# CLTC Clathrin heavy chain, Chlorocebus sabaeus

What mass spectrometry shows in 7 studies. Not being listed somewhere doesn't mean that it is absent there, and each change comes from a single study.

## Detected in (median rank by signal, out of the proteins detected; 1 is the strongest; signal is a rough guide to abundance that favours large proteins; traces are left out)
- Vero E6 cells | #43 of 5100 (2 studies, 35 to 51)
- Vero E6 cells (Chlorocebus sabaeus with Severe acute respiratory syndrome coronavirus 2) | #40 of 2900 (6 studies, 27 to 56)
- COS-7 cells | #150 of 7900 (1 study)